## Small ribosomal subunit protein uS7m (RPS7), Arabidopsis thaliana

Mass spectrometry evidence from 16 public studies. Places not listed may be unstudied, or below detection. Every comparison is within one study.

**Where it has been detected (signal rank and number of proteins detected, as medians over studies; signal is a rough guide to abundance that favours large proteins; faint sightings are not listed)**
root: #2100 of 6600 (5 studies, 1600 to 3600)
mature pollen: #1700 of 3700 (1 study)
cell suspension culture: #2100 of 4800 (1 study)
whole plant: #3400 of 7700 (2 studies, 3300 to 3500)
seedling: #2900 of 5400 (3 studies, 1800 to 4000)
shoot: #3500 of 6100 (2 studies, 3400 to 3700)
seed: #4500 of 7800 (1 study)

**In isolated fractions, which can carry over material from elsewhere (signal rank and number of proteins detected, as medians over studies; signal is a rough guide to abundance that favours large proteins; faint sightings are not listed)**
cell suspension culture, soluble fraction: #1100 of 6000 (1 study)

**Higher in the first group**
leaves of mature rosette of Arabidopsis thaliana | ciaf1-1 mutant vs wild type Col-0 | 1.3× (n=2)

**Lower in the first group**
Arabidopsis thaliana suspension cell cultures | phosphate vs phosphite | 2.2× (n=4)
seeds of Arabidopsis thaliana accession Cvi-0 vs seeds of Arabidopsis thaliana accession Col-0 | Cvi-0 vs Col-0, imbibed seeds, monosomal fraction | 3.1× (n=3)
seeds of Arabidopsis thaliana accession Cvi-0 vs seeds of Arabidopsis thaliana accession Col-0 | Cvi-0 vs Col-0, imbibed seeds, polysomal fraction | 3.7× (n=3)
seedlings of Arabidopsis thaliana Col-0 | 150 mM NaCl for 2 days vs untreated, in Col-0 | 2.3× (n=3)